# Saccharomyces cerevisiae 26S proteasome regulatory subunit 6A (RPT5)

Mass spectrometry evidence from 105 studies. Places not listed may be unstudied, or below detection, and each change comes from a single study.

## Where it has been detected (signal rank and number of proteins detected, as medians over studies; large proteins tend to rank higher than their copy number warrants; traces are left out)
meiotic cells	rank 270 of 2600 (1 study)
cultured cells	rank 460 of 2800 (94 studies, middle half 380 to 560)
colonies	rank 570 of 2500 (1 study)

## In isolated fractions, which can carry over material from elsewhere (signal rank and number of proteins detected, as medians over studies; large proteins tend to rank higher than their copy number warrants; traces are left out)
cultured cells, ribosomes	rank 200 of 1900 (1 study)
cultured cells, soluble fraction	rank 470 of 2700 (3 studies, 440 to 480)
cultured cells, nucleus	rank 530 of 3400 (2 studies, 410 to 650)
cultured cells, cytosol	rank 500 of 2600 (1 study)
cultured cells, insoluble fraction	rank 560 of 3000 (2 studies, 490 to 640)
cultured cells, carbonate-washed membranes	rank 720 of 2900 (1 study)
cultured cells, crude membranes	rank 860 of 3500 (1 study)
cultured cells, chromatin	rank 980 of 4300 (2 studies, 780 to 1200)
cultured cells, 1,000 g pellet	rank 970 of 3900 (1 study)
cultured cells, 3,000 g pellet	rank 1200 of 3900 (1 study)

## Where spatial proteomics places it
proteasome	yeast cells

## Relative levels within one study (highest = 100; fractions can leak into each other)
fractions of cultured cells: whole 100, carbonate-washed membranes 60, crude membranes 48, ER membranes, Rtn1 immunoisolation 46
fractions of cultured cells: 100 kDa filter retentate 100, 50 kDa filter retentate 55, 30 kDa filter retentate 42
fractions of cultured cells: cytosol 100, 1,000 g pellet 62, 3,000 g pellet 54, 6,000 g pellet 40, down to 78,000 g pellet 23

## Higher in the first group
nitrogen limitation (C/N 50) vs carbon limitation — Saccharomyces cerevisiae chemostat cultures at dilution rate 0.2 per hour — 1.4x (n=2)
Zeocin vs untreated, in wild-type cells — chromatin fraction of alpha-factor G1-arrested Saccharomyces cerevisiae cells — 1.4x (n=3)
37 °C for 60 min vs 25 °C, Hsf1-depleted Msn2/4-deleted cells — Saccharomyces cerevisiae cells — 1.7x (n=3)
Hsf1 depletion with Msn2/Msn4 deletion vs wild type, at 37 °C for 60 min — Saccharomyces cerevisiae cells — 1.9x (n=3)
5 h vs 0 h in sporulation medium — diploid SK1 budding yeast cells — 1.5x (n=3)
10 h vs 0 h in sporulation medium — diploid SK1 budding yeast cells — 1.8x (n=3)
8 mM DTT (2 h) vs untreated — whole-cell homogenate of Saccharomyces cerevisiae (strain SSY122) cells grown in SCD medium — 1.5x (n=3)

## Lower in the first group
rpn4 deletion vs wild type, both untreated — wild-type Saccharomyces cerevisiae cells grown in SCD medium — 1.6x (n=4)

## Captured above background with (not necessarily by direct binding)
Lsm7-TAP pull-down vs total extract — TAP-tag purifications from Saccharomyces cerevisiae cells vs total protein extract of Saccharomyces cerevisiae cells — 13x (n=3)
Pat1-TAP pull-down vs total extract — TAP-tag purifications from Saccharomyces cerevisiae cells vs total protein extract of Saccharomyces cerevisiae cells — 12x (n=3)
wild-type uS5-FTP pull-down vs FTP alone — FTP affinity purifications from Saccharomyces cerevisiae cells — quantified only in uS5 wild type (n=4)
Mcm4-GFP pull-down vs untagged control, both untreated — GFP-trap pull-downs from Saccharomyces cerevisiae W303 cells — 3.5x (n=4)
Mcm4-GFP pull-down vs untagged control, both with MMS — GFP-trap pull-downs from Saccharomyces cerevisiae W303 cells — 3.8x (n=3)

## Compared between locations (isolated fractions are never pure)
pellet vs supernatant fraction, unstressed — high-speed sedimentation fractions of cross-linked lysate of Saccharomyces cerevisiae cells expressing Myc-tagged Tpk3 — 6.9x lower (n=3)